# Rattus norvegicus Atp1a3 Sodium/potassium-transporting ATPase subunit alpha-3

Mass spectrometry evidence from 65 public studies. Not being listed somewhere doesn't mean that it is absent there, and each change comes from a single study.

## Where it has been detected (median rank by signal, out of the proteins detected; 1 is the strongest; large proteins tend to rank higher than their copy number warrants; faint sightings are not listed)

- cerebellar white matter | rank 3 of 4900 (1 study)
- cerebellum molecular layer | rank 6 of 5100 (1 study)
- frontal cortex | rank 8 of 5800 (2 studies, 4 to 11)
- lateral septum | rank 8 of 3800 (1 study)
- medial amygdala | rank 9 of 4500 (1 study)
- nucleus accumbens | rank 11 of 5900 (2 studies, 8 to 14)
- hippocampus | rank 12 of 4000 (11 studies, middle half 6 to 14)
- neocortex | rank 12 of 3300 (1 study)
- medial prefrontal cortex | rank 20 of 4500 (1 study)
- spinal dorsal horn | rank 22 of 1700 (1 study)
- spinal cord | rank 41 of 5500 (4 studies, 18 to 47)
- brain | rank 40 of 3200 (9 studies, middle half 20 to 77)
- cortical neurons | rank 50 of 3300 (2 studies, 17 to 83)
- retina | rank 22 of 520 (2 studies, 15 to 29)
- neurointermediate lobe of pituitary | rank 100 of 7400 (2 studies, 98 to 110)
- trigeminal ganglion | rank 98 of 4800 (1 study)
- PC12 cells | rank 140 of 3600 (1 study)
- ependymal cells | rank 89 of 1100 (1 study)
- cochlea | rank 130 of 2000 (1 study)
- biotube graft | rank 150 of 1600 (1 study)
- visual cortex | rank 210 of 1900 (1 study)
- INS-1 cells | rank 940 of 5000 (1 study)
- cardiomyocytes | rank 950 of 4000 (3 studies, 810 to 1100)
- INS-1E cells | rank 1300 of 6300 (2 studies, 1100 to 1500)
- atrial cardiomyocytes | rank 1300 of 4400 (1 study)
- INS-1 832/13 cells | rank 1400 of 3200 (1 study)
- R28 cells | rank 1700 of 4200 (1 study)
- heart left ventricle | rank 1700 of 3300 (2 studies, 1100 to 2300)
- right ventricle | rank 2700 of 5300 (1 study)
- submandibular gland | rank 2600 of 4700 (1 study)
- left ventricle | rank 3400 of 5400 (1 study)

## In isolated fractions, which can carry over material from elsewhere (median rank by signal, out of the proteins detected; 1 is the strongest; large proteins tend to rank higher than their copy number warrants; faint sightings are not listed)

- hippocampus, synaptoneurosomes | rank 2 of 3800 (1 study)
- frontal cortex, synaptosomes | rank 4 of 6700 (1 study)
- hippocampus, synaptosomes | rank 6 of 2100 (1 study)
- cultured neurons, membranes | rank 7 of 2300 (1 study)
- striatum, membranes | rank 10 of 2400 (1 study)
- prefrontal cortex, non-synaptic mitochondria | rank 26 of 960 (1 study)
- brain, synaptic vesicles | rank 67 of 2300 (2 studies, 50 to 84)
- prefrontal cortex, synaptosol | rank 42 of 850 (1 study)
- cortical neurons, cell surface | rank 190 of 830 (1 study)
- INS-1E cells, nucleus | rank 800 of 9300 (1 study)
- INS-1E cells, membranes | rank 1200 of 9300 (1 study)

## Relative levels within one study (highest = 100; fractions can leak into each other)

- brain 100, skeletal muscle 1, testis 1
- fractions of INS-1E cells: nucleus 100, membranes 42, whole 32, cytoplasm 2

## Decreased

- rat INS-1E insulinoma cells | thapsigargin 200 nM (24 h) vs untreated | 1.3× (n=2)

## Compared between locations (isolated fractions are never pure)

- Rattus norvegicus brain | synaptic vesicle fraction vs synaptosome fraction | 1.8× lower (n=3)
- Rattus norvegicus INS-1E cells | cytoplasm vs total lysate | 20× lower (n=3)
- Rattus norvegicus INS-1E cells | nucleus vs total lysate | 2.9× higher (n=3)
- Rattus norvegicus | liver vs brain | quantified only in brain (n=8, technical repeats)